Title: MRX12 (MIOREX complex component 12) in Saccharomyces cerevisiae

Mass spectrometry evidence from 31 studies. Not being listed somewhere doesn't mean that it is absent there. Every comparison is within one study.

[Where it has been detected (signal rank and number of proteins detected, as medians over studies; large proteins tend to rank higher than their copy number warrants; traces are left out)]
* cultured cells | rank 2000 of 3800 (28 studies, middle half 1700 to 2400)

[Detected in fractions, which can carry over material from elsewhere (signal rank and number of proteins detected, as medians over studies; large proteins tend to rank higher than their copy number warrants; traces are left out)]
* cultured cells, mitochondria | rank 640 of 2700 (2 studies, 330 to 940)
* cultured cells, 3,000 g pellet | rank 1100 of 3900 (1 study)

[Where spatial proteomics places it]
* mitochondrion | yeast cells

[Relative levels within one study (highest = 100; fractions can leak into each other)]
* fractions of cultured cells: 3,000 g pellet 100, 1,000 g pellet 86, 6,000 g pellet 25

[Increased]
* chromatin fraction of alpha-factor G1-arrested Saccharomyces cerevisiae cells | Zeocin vs untreated, in wild-type cells | 1.5x (n=3)

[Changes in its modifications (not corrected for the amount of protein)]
* S7 phosphorylation (P47084): Saccharomyces cerevisiae wild-type cells grown in synthetic dextrose complete medium | nitrogen starvation vs exponential growth, wild type | 14x lower (n=6)